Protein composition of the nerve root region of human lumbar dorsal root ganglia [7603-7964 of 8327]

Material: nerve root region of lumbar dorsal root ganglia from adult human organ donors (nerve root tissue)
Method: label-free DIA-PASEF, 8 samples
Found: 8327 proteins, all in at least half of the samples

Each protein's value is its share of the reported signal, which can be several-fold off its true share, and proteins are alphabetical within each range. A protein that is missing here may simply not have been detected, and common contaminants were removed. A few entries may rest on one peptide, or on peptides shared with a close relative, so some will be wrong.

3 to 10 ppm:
AADAT (Kynurenine/alpha-aminoadipate aminotransferase, mitochondrial) [Q8N5Z0]
ABL2 (Tyrosine-protein kinase ABL2) [P42684]
ACAD10 (Acyl-CoA dehydrogenase family member 10) [Q6JQN1]
ACAP3 (Arf-GAP with coiled-coil, ANK repeat and PH domain-containing protein 3) [Q96P50]
ACTR3B (Actin-related protein 3B) [Q9P1U1]
ADGRE2 (Adhesion G protein-coupled receptor E2) [Q9UHX3]
ADSS1 (Adenylosuccinate synthetase isozyme 1) [Q8N142]
AFF4 (AF4/FMR2 family member 4) [Q9UHB7]
AFTPH (Aftiphilin) [Q6ULP2]
ALG8 (Dolichyl pyrophosphate Glc1Man9GlcNAc2 alpha-1,3-glucosyltransferase) [Q9BVK2]
AMIGO3 (Amphoterin-induced protein 3) [Q86WK7]
AMOTL1 (Angiomotin-like protein 1) [Q8IY63]
AMY1A (Alpha-amylase 1A) [P0DUB6]
ANGPTL5 (Angiopoietin-related protein 5) [Q86XS5]
ANKRD22 (Ankyrin repeat domain-containing protein 22) [Q5VYY1]
ANKRD35 (Ankyrin repeat domain-containing protein 35) [Q8N283]
APC (Adenomatous polyposis coli protein) [P25054]
APOBEC3C (DNA dC->dU-editing enzyme APOBEC-3C) [Q9NRW3]
ARHGAP29 (Rho GTPase-activating protein 29) [Q52LW3]
ARHGAP32 (Rho GTPase-activating protein 32) [A7KAX9]
ATP11B (Phospholipid-transporting ATPase IF) [Q9Y2G3]
B4GALT1 (Beta-1,4-galactosyltransferase 1) [P15291]
BACH1 (Transcription regulator protein BACH1) [O14867]
C16orf89 (UPF0764 protein C16orf89) [Q6UX73]
C1orf21 (Uncharacterized protein C1orf21) [Q9H246]
C5orf22 (UPF0489 protein C5orf22) [Q49AR2]
C6orf136 (Uncharacterized protein C6orf136) [Q5SQH8]
CA4 (Carbonic anhydrase 4) [P22748]
CARD11 (Caspase recruitment domain-containing protein 11) [Q9BXL7]
CARD8 (Caspase recruitment domain-containing protein 8) [Q9Y2G2]
CCPG1 (Cell cycle progression protein 1) [Q9ULG6]
CDK19 (Cyclin-dependent kinase 19) [Q9BWU1]
CDKL5 (Cyclin-dependent kinase-like 5) [O76039]
CDS1 (Phosphatidate cytidylyltransferase 1) [Q92903]
CEP131 (Centrosomal protein of 131 kDa) [Q9UPN4]
CEP192 (Centrosomal protein of 192 kDa) [Q8TEP8]
CEP250 (Centrosome-associated protein CEP250) [Q9BV73]
CHD8 (Chromodomain-helicase-DNA-binding protein 8) [Q9HCK8]
CHST12 (Carbohydrate sulfotransferase 12) [Q9NRB3]
CLASRP (CLK4-associating serine/arginine rich protein) [Q8N2M8]
CMSS1 (Protein CMSS1) [Q9BQ75]
COA1 (Cytochrome c oxidase assembly factor 1 homolog) [Q9GZY4]
COIL (Coilin) [P38432]
COLEC11 (Collectin-11) [Q9BWP8]
CPNE9 (Copine-9) [Q8IYJ1]
CPZ (Carboxypeptidase Z) [Q66K79]
DBH (Dopamine beta-hydroxylase) [P09172]
DCAF5 (DDB1- and CUL4-associated factor 5) [Q96JK2]
DENND2A (DENN domain-containing protein 2A) [Q9ULE3]
DENND4A (C-myc promoter-binding protein) [Q7Z401]
DENND6A (Protein DENND6A) [Q8IWF6]
DGAT1 (Diacylglycerol O-acyltransferase 1) [O75907]
DYNLT3 (Dynein light chain Tctex-type 3) [P51808]
EDNRA (Endothelin-1 receptor) [P25101]
EHMT2 (Histone-lysine N-methyltransferase EHMT2) [Q96KQ7]
ELF1 (ETS-related transcription factor Elf-1) [P32519]
EMSY (BRCA2-interacting transcriptional repressor EMSY) [Q7Z589]
ENSA (Alpha-endosulfine) [O43768]
ENTPD5 (Nucleoside diphosphate phosphatase ENTPD5) [O75356]
EP300 (Histone acetyltransferase p300) [Q09472]
EPC2 (Enhancer of polycomb homolog 2) [Q52LR7]
ERO1B (ERO1-like protein beta) [Q86YB8]
ETFRF1 (Electron transfer flavoprotein regulatory factor 1) [Q6IPR1]
ETNK1 (Ethanolamine kinase 1) [Q9HBU6]
EVA1B (Protein eva-1 homolog B) [Q9NVM1]
EXTL3 (Exostosin-like 3) [O43909]
FADS2 (Acyl-CoA 6-desaturase) [O95864]
FAM131B (Protein FAM131B) [Q86XD5]
FBXO27 (F-box only protein 27) [Q8NI29]
FBXO44 (F-box only protein 44) [Q9H4M3]
FBXW2 (F-box/WD repeat-containing protein 2) [Q9UKT8]
FCGR3B (Low affinity immunoglobulin gamma Fc region receptor III-B) [O75015]
FGF12 (Fibroblast growth factor 12) [P61328]
FGFBP2 (Fibroblast growth factor-binding protein 2) [Q9BYJ0]
FUNDC1 (FUN14 domain-containing protein 1) [Q8IVP5]
GAB2 (GRB2-associated-binding protein 2) [Q9UQC2]
GABBR1 (Gamma-aminobutyric acid type B receptor subunit 1) [Q9UBS5]
GCFC2 (Intron Large complex component GCFC2) [P16383]
GDA (Guanine deaminase) [Q9Y2T3]
GON4L (GON-4-like protein) [Q3T8J9]
GP1BA (Platelet glycoprotein Ib alpha chain) [P07359]
GPALPP1 (GPALPP motifs-containing protein 1) [Q8IXQ4]
GPN3 (GPN-loop GTPase 3) [Q9UHW5]
GPR180 (Integral membrane protein GPR180) [Q86V85]
GPSM3 (G-protein-signaling modulator 3) [Q9Y4H4]
GRIA4 (Glutamate receptor 4) [P48058]
GSE1 (Genetic suppressor element 1) [Q14687]
GSTA1 (Glutathione S-transferase A1) [P08263]
GSTCD (Glutathione S-transferase C-terminal domain-containing protein) [Q8NEC7]
GTF2H3 (General transcription factor IIH subunit 3) [Q13889]
GXYLT1 (Glucoside xylosyltransferase 1) [Q4G148]
HDAC3 (Histone deacetylase 3) [O15379]
HELZ2 (3'-5' exoribonuclease HELZ2) [Q9BYK8]
HLTF (Helicase-like transcription factor) [Q14527]
HRC (Sarcoplasmic reticulum histidine-rich calcium-binding protein) [P23327]
HSBP1 (Heat shock factor-binding protein 1) [O75506]
IFIH1 (Interferon-induced helicase C domain-containing protein 1) [Q9BYX4]
IGHV1-24 (Immunoglobulin heavy variable 1-24) [A0A0C4DH33]
IL33 (Interleukin-33) [O95760]
ING1 (Inhibitor of growth protein 1) [Q9UK53]
INTS2 (Integrator complex subunit 2) [Q9H0H0]
IRF2 (Interferon regulatory factor 2) [P14316]
JAKMIP1 (Janus kinase and microtubule-interacting protein 1) [Q96N16]
KBTBD4 (Kelch repeat and BTB domain-containing protein 4) [Q9NVX7]
KCTD1 (BTB/POZ domain-containing protein KCTD1) [Q719H9]
KCTD5 (BTB/POZ domain-containing protein KCTD5) [Q9NXV2]
KDELR1 (ER lumen protein-retaining receptor 1) [P24390]
KIAA1191 (Putative monooxygenase p33MONOX) [Q96A73]
KIAA1755 (Uncharacterized protein KIAA1755) [Q5JYT7]
KIF17 (Kinesin-like protein KIF17) [Q9P2E2]
KLHL5 (Kelch-like protein 5) [Q96PQ7]
LAPTM4A (Lysosomal-associated transmembrane protein 4A) [Q15012]
LENG9 (Leukocyte receptor cluster member 9) [Q96B70]
LIAS (Lipoyl synthase, mitochondrial) [O43766]
LIG1 (DNA ligase 1) [P18858]
LIMD2 (LIM domain-containing protein 2) [Q9BT23]
LIPT2 (Octanoyl-[acyl-carrier-protein]:protein N-octanoyltransferase LIPT2, mitochondrial) [A6NK58]
LIX1L (LIX1-like protein) [Q8IVB5]
LRRC41 (Leucine-rich repeat-containing protein 41) [Q15345]
LYST (Lysosomal-trafficking regulator) [Q99698]
MACO1 (Macoilin) [Q8N5G2]
MAP3K8 (Mitogen-activated protein kinase kinase kinase 8) [P41279]
MBOAT1 (Membrane-bound glycerophospholipid O-acyltransferase 1) [Q6ZNC8]
MEA1 (Male-enhanced antigen 1) [Q16626]
MED11 (Mediator of RNA polymerase II transcription subunit 11) [Q9P086]
MED14 (Mediator of RNA polymerase II transcription subunit 14) [O60244]
MIGA2 (Mitoguardin 2) [Q7L4E1]
MITD1 (MIT domain-containing protein 1) [Q8WV92]
MLLT1 (Protein ENL) [Q03111]
MPP7 (MAGUK p55 subfamily member 7) [Q5T2T1]
MPPED2 (Metallophosphoesterase MPPED2) [Q15777]
MYOC (Myocilin) [Q99972]
N6AMT1
NCOA6 (Nuclear receptor coactivator 6) [Q14686]
NFX1 (Transcriptional repressor NF-X1) [Q12986]
NIP7 (60S ribosome subunit biogenesis protein NIP7 homolog) [Q9Y221]
NKRF (NF-kappa-B-repressing factor) [O15226]
NME4 (Nucleoside diphosphate kinase, mitochondrial) [O00746]
NME6 (Nucleoside diphosphate kinase 6) [O75414]
NOP53 (Ribosome biogenesis protein NOP53) [Q9NZM5]
NPTX2 (Neuronal pentraxin-2) [P47972]
NSUN6 (tRNA (cytosine(72)-C(5))-methyltransferase NSUN6) [Q8TEA1]
NUDT10 (Diphosphoinositol polyphosphate phosphohydrolase 3-alpha) [Q8NFP7]
NXT1 (NTF2-related export protein 1) [Q9UKK6]
PATJ (InaD-like protein) [Q8NI35]
PCDHGA12 (Protocadherin gamma-A12) [O60330]
PDE3A (cGMP-inhibited 3',5'-cyclic phosphodiesterase 3A) [Q14432]
PDSS2 (All trans-polyprenyl-diphosphate synthase PDSS2) [Q86YH6]
PDZD4 (PDZ domain-containing protein 4) [Q76G19]
PEAR1 (Platelet endothelial aggregation receptor 1) [Q5VY43]
PEX6 (Peroxisomal ATPase PEX6) [Q13608]
PGBD5 (PiggyBac transposable element-derived protein 5) [Q8N414]
PGGHG (Protein-glucosylgalactosylhydroxylysine glucosidase) [Q32M88]
PINX1 (PIN2/TERF1-interacting telomerase inhibitor 1) [Q96BK5]
PJA2 (E3 ubiquitin-protein ligase Praja-2) [O43164]
PLA2R1 (Secretory phospholipase A2 receptor) [Q13018]
PLD1 (Phospholipase D1) [Q13393]
PLD4 (5'-3' exonuclease PLD4) [Q96BZ4]
PLXNA4 (Plexin-A4) [Q9HCM2]
PNMA1 (Paraneoplastic antigen Ma1) [Q8ND90]
POC5 (Centrosomal protein POC5) [Q8NA72]
POLR2J (DNA-directed RNA polymerase II subunit RPB11-a) [P52435]
POLR3B (DNA-directed RNA polymerase III subunit RPC2) [Q9NW08]
POMK (Protein O-mannose kinase) [Q9H5K3]
POT1 (Protection of telomeres protein 1) [Q9NUX5]
POU2F1 (POU domain, class 2, transcription factor 1) [P14859]
PPM1E (Protein phosphatase 1E) [Q8WY54]
PPP1R1B (Protein phosphatase 1 regulatory subunit 1B) [Q9UD71]
PRKG2 (cGMP-dependent protein kinase 2) [Q13237]
PRMT7 (Protein arginine N-methyltransferase 7) [Q9NVM4]
PTCD1 (Pentatricopeptide repeat-containing protein 1, mitochondrial) [O75127]
PYCR1 (Pyrroline-5-carboxylate reductase 1, mitochondrial) [P32322]
R3HCC1 (R3H and coiled-coil domain-containing protein 1) [Q9Y3T6]
RAB28 (Ras-related protein Rab-28) [P51157]
RAB39B (Ras-related protein Rab-39B) [Q96DA2]
RBBP6 (E3 ubiquitin-protein ligase RBBP6) [Q7Z6E9]
RHOJ (Rho-related GTP-binding protein RhoJ) [Q9H4E5]
RNF220 (E3 ubiquitin-protein ligase RNF220) [Q5VTB9]
RNGTT (mRNA-capping enzyme) [O60942]
ROBO4 (Roundabout homolog 4) [Q8WZ75]
RRAD (GTP-binding protein RAD) [P55042]
RUNX1 (Runt-related transcription factor 1) [Q01196]
RUNX3 (Runt-related transcription factor 3) [Q13761]
RUSC1 (AP-4 complex accessory subunit RUSC1) [Q9BVN2]
SAMSN1 (SAM domain-containing protein SAMSN-1) [Q9NSI8]
SENP7 (Sentrin-specific protease 7) [Q9BQF6]
SERPINI1 (Neuroserpin) [Q99574]
SESN2 (Sestrin-2) [P58004]
SETDB1 (Histone-lysine N-methyltransferase SETDB1) [Q15047]
SETX (Probable helicase senataxin) [Q7Z333]
SFRP4 (Secreted frizzled-related protein 4) [Q6FHJ7]
SGSM1 (Small G protein signaling modulator 1) [Q2NKQ1]
SH3BP1 (SH3 domain-binding protein 1) [Q9Y3L3]
SH3BP5L (SH3 domain-binding protein 5-like) [Q7L8J4]
SHROOM2 (Protein Shroom2) [Q13796]
SLC12A6 (Solute carrier family 12 member 6) [Q9UHW9]
SLC6A1 (Sodium- and chloride-dependent GABA transporter 1) [P30531]
SLC8A1 (Sodium/calcium exchanger 1) [P32418]
SLU7 (Pre-mRNA-splicing factor SLU7) [O95391]
SMIM12 (Small integral membrane protein 12) [Q96EX1]
SMPD2 (Sphingomyelin phosphodiesterase 2) [O60906]
SMPDL3A (Cyclic GMP-AMP phosphodiesterase SMPDL3A) [Q92484]
SNPH (Syntaphilin) [O15079]
SNX10 (Sorting nexin-10) [Q9Y5X0]
SNX24 (Sorting nexin-24) [Q9Y343]
SOGA1
SPP2 (Secreted phosphoprotein 24) [Q13103]
SRSF8 (Serine/arginine-rich splicing factor 8) [Q9BRL6]
ST3GAL4 (CMP-N-acetylneuraminate-beta-galactosamide-alpha-2,3-sialyltransferase 4) [Q11206]
STK19
STK26 (Serine/threonine-protein kinase 26) [Q9P289]
STRA6 (Receptor for retinol uptake STRA6) [Q9BX79]
SULT1B1 (Sulfotransferase 1B1) [O43704]
SV2B (Synaptic vesicle glycoprotein 2B) [Q7L1I2]
SV2C (Synaptic vesicle glycoprotein 2C) [Q496J9]
TAF1 (Transcription initiation factor TFIID subunit 1) [P21675]
TAF3 (Transcription initiation factor TFIID subunit 3) [Q5VWG9]
TAF6L (TAF6-like RNA polymerase II p300/CBP-associated factor-associated factor 65 kDa subunit 6L) [Q9Y6J9]
TBC1D1 (TBC1 domain family member 1) [Q86TI0]
TBC1D8B (TBC1 domain family member 8B) [Q0IIM8]
TFAP4 (Transcription factor AP-4) [Q01664]
TFEB (Transcription factor EB) [P19484]
THNSL2 (Threonine synthase-like 2) [Q86YJ6]
TIMM10 (Mitochondrial import inner membrane translocase subunit Tim10) [P62072]
TIMM17A (Mitochondrial import inner membrane translocase subunit Tim17-A) [Q99595]
TLE5 (TLE family member 5) [Q08117]
TM7SF3 (Transmembrane 7 superfamily member 3) [Q9NS93]
TMEM117 (Transmembrane protein 117) [Q9H0C3]
TMEM62 (Transmembrane protein 62) [Q0P6H9]
TMTC1 (Protein O-mannosyl-transferase TMTC1) [Q8IUR5]
TNNI2 (Troponin I, fast skeletal muscle) [P48788]
TREM2 (Triggering receptor expressed on myeloid cells 2) [Q9NZC2]
TRPT1 (tRNA 2'-phosphotransferase 1) [Q86TN4]
TRUB2 (Pseudouridylate synthase TRUB2, mitochondrial) [O95900]
TSEN34 (tRNA-splicing endonuclease subunit Sen34) [Q9BSV6]
TTBK1 (Tau-tubulin kinase 1) [Q5TCY1]
TTBK2 (Tau-tubulin kinase 2) [Q6IQ55]
TTYH3 (Protein tweety homolog 3) [Q9C0H2]
TUBGCP5 (Gamma-tubulin complex component 5) [Q96RT8]
TUT7 (Terminal uridylyltransferase 7) [Q5VYS8]
TXNL4B (Thioredoxin-like protein 4B) [Q9NX01]
UBE2W (Ubiquitin-conjugating enzyme E2 W) [Q96B02]
UGCG (Ceramide glucosyltransferase) [Q16739]
USP54 (Ubiquitin carboxyl-terminal hydrolase 54) [Q70EL1]
VNN2 (Pantetheine hydrolase VNN2) [O95498]
VRK2 (Serine/threonine-protein kinase VRK2) [Q86Y07]
WDR89 (WD repeat-containing protein 89) [Q96FK6]
WDSUB1 (WD repeat, SAM and U-box domain-containing protein 1) [Q8N9V3]
WRAP73 (WD repeat-containing protein WRAP73) [Q9P2S5]
XYLT2 (Xylosyltransferase 2) [Q9H1B5]
ZFAND6 (AN1-type zinc finger protein 6) [Q6FIF0]
ZFP36L2 (mRNA decay activator protein ZFP36L2) [P47974]
ZGPAT (Zinc finger CCCH-type with G patch domain-containing protein) [Q8N5A5]
ZKSCAN1 (Zinc finger protein with KRAB and SCAN domains 1) [P17029]
ZNF512B (Zinc finger protein 512B) [Q96KM6]
ZNF516 (Zinc finger protein 516) [Q92618]
ZNRD2 (Protein ZNRD2) [O60232]

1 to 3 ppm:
ADAMTS1 (A disintegrin and metalloproteinase with thrombospondin motifs 1) [Q9UHI8]
ADPRHL1 (Inactive ADP-ribosyltransferase ARH2) [Q8NDY3]
ALKBH7 (Alpha-ketoglutarate-dependent dioxygenase alkB homolog 7, mitochondrial) [Q9BT30]
AP4S1 (AP-4 complex subunit sigma-1) [Q9Y587]
ARG2 (Arginase-2, mitochondrial) [P78540]
ARHGEF28 (Rho guanine nucleotide exchange factor 28) [Q8N1W1]
BUD23 (18S rRNA (guanine-N(7))-methyltransferase) [O43709]
C2orf76 (UPF0538 protein C2orf76) [Q3KRA6]
CACUL1 (CDK2-associated and cullin domain-containing protein 1) [Q86Y37]
CAMSAP3 (Calmodulin-regulated spectrin-associated protein 3) [Q9P1Y5]
CCDC80 (Coiled-coil domain-containing protein 80) [Q76M96]
CD4 (T-cell surface glycoprotein CD4) [P01730]
CENPB (Major centromere autoantigen B) [P07199]
CHGA (Chromogranin-A) [P10645]
CLN3 (Battenin) [Q13286]
COA7 (Cytochrome c oxidase assembly factor 7) [Q96BR5]
COBL (Protein cordon-bleu) [O75128]
COQ3 (Ubiquinone biosynthesis O-methyltransferase, mitochondrial) [Q9NZJ6]
CPEB3 (Cytoplasmic polyadenylation element-binding protein 3) [Q8NE35]
CPT1B (Carnitine O-palmitoyltransferase 1, muscle isoform) [Q92523]
CSGALNACT2 (Chondroitin sulfate N-acetylgalactosaminyltransferase 2) [Q8N6G5]
DMGDH (Dimethylglycine dehydrogenase, mitochondrial) [Q9UI17]
DOP1A (Protein DOP1A) [Q5JWR5]
FAM185A (Protein FAM185A) [Q8N0U4]
FIBIN (Fin bud initiation factor homolog) [Q8TAL6]
FKRP (Ribitol 5-phosphate transferase FKRP) [Q9H9S5]
FLI1 (Friend leukemia integration 1 transcription factor) [Q01543]
GABPB1 (GA-binding protein subunit beta-1) [Q06547]
GIPC2 (PDZ domain-containing protein GIPC2) [Q8TF65]
GTF2E2 (Transcription initiation factor IIE subunit beta) [P29084]
HDAC8 (Histone deacetylase 8) [Q9BY41]
HERPUD1 (Homocysteine-responsive endoplasmic reticulum-resident ubiquitin-like domain member 1 protein) [Q15011]
HLA-F (HLA class I histocompatibility antigen, alpha chain F) [P30511]
INMT (Indolethylamine N-methyltransferase) [O95050]
INO80 (Chromatin-remodeling ATPase INO80) [Q9ULG1]
KANSL2 (KAT8 regulatory NSL complex subunit 2) [Q9H9L4]
KCNA2 (Potassium voltage-gated channel subfamily A member 2) [P16389]
KEAP1 (Kelch-like ECH-associated protein 1) [Q14145]
KLHL3 (Kelch-like protein 3) [Q9UH77]
LARP6 (La-related protein 6) [Q9BRS8]
LILRB2 (Leukocyte immunoglobulin-like receptor subfamily B member 2) [Q8N423]
LONRF2 (LON peptidase N-terminal domain and RING finger protein 2) [Q1L5Z9]
LRP4 (Low-density lipoprotein receptor-related protein 4) [O75096]
LSR (Lipolysis-stimulated lipoprotein receptor) [Q86X29]
MBD3 (Methyl-CpG-binding domain protein 3) [O95983]
MCF2L2 (Probable guanine nucleotide exchange factor MCF2L2) [Q86YR7]
METTL15 (12S rRNA N(4)-cytidine methyltransferase METTL15) [A6NJ78]
MFSD8 (Major facilitator superfamily domain-containing protein 8) [Q8NHS3]
MGME1 (Mitochondrial genome maintenance exonuclease 1) [Q9BQP7]
MKRN4P (Putative E3 ubiquitin-protein ligase makorin-4) [Q13434]
MRPL32 (Large ribosomal subunit protein bL32m) [Q9BYC8]
MRPL33 (Large ribosomal subunit protein bL33m) [O75394]
MTG1 (Mitochondrial ribosome-associated GTPase 1) [Q9BT17]
NBEAL2 (Neurobeachin-like protein 2) [Q6ZNJ1]
NFRKB (Nuclear factor related to kappa-B-binding protein) [Q6P4R8]
NOA1 (Nitric oxide-associated protein 1) [Q8NC60]
NOM1 (Nucleolar MIF4G domain-containing protein 1) [Q5C9Z4]
OSCAR (Osteoclast-associated immunoglobulin-like receptor) [Q8IYS5]
PALM2
PAQR8 (Membrane progestin receptor beta) [Q8TEZ7]
PATZ1 (POZ-, AT hook-, and zinc finger-containing protein 1) [Q9HBE1]
PCDHB14 (Protocadherin beta-14) [Q9Y5E9]
PCF11 (Pre-mRNA cleavage complex 2 protein Pcf11) [O94913]
PCGF5 (Polycomb group RING finger protein 5) [Q86SE9]
PFKFB4 (6-phosphofructo-2-kinase/fructose-2,6-bisphosphatase 4) [Q16877]
PIGM (GPI alpha-1,4-mannosyltransferase I, catalytic subunit) [Q9H3S5]
PLCL2 (Inactive phospholipase C-like protein 2) [Q9UPR0]
PMS2 (Mismatch repair endonuclease PMS2) [P54278]
RAD9A (Cell cycle checkpoint control protein RAD9A) [Q99638]
RBMS3 (RNA-binding motif, single-stranded-interacting protein 3) [Q6XE24]
REEP4 (Receptor expression-enhancing protein 4) [Q9H6H4]
REG1B (Lithostathine-1-beta) [P48304]
REXO4 (RNA exonuclease 4) [Q9GZR2]
RPS6KB2 (Ribosomal protein S6 kinase beta-2) [Q9UBS0]
SEC14L1 (SEC14-like protein 1) [Q92503]
SFT2D3 (Vesicle transport protein SFT2C) [Q587I9]
SHISA3 (Protein shisa-3 homolog) [A0PJX4]
SHROOM1 (Protein Shroom1) [Q2M3G4]
SIGLEC10 (Sialic acid-binding Ig-like lectin 10) [Q96LC7]
SIN3B (Paired amphipathic helix protein Sin3b) [O75182]
SLC1A1 (Excitatory amino acid transporter 3) [P43005]
SLC25A15 (Mitochondrial ornithine transporter 1) [Q9Y619]
SMARCAD1 (SWI/SNF-related matrix-associated actin-dependent regulator of chromatin subfamily A containing DEAD/H box 1) [Q9H4L7]
SPATS2 (Spermatogenesis-associated serine-rich protein 2) [Q86XZ4]
STAMBPL1 (AMSH-like protease) [Q96FJ0]
TAF2 (Transcription initiation factor TFIID subunit 2) [Q6P1X5]
TBC1D8 (TBC1 domain family member 8) [O95759]
TCEAL1 (Transcription elongation factor A protein-like 1) [Q15170]
TMEM132A (Transmembrane protein 132A) [Q24JP5]
TMEM161A (Transmembrane protein 161A) [Q9NX61]
TMEM67 (Meckelin) [Q5HYA8]
TNFAIP3 (Tumor necrosis factor alpha-induced protein 3) [P21580]
TNFAIP6 (Tumor necrosis factor-inducible gene 6 protein) [P98066]
TNNT3 (Troponin T, fast skeletal muscle) [P45378]
TNR (Tenascin-R) [Q92752]
TPST2 (Protein-tyrosine sulfotransferase 2) [O60704]
TSEN2 (tRNA-splicing endonuclease subunit Sen2) [Q8NCE0]
TSPYL1 (Testis-specific Y-encoded-like protein 1) [Q9H0U9]
TTPAL (Alpha-tocopherol transfer protein-like) [Q9BTX7]
UBE2J2 (Ubiquitin-conjugating enzyme E2 J2) [Q8N2K1]
VRK3 (Serine/threonine-protein kinase VRK3) [Q8IV63]
WDR73 (Integrator complex assembly factor WDR73) [Q6P4I2]
WSB2 (WD repeat and SOCS box-containing protein 2) [Q9NYS7]
ZBTB2 (Zinc finger and BTB domain-containing protein 2) [Q8N680]
ZDHHC7 (Palmitoyltransferase ZDHHC7) [Q9NXF8]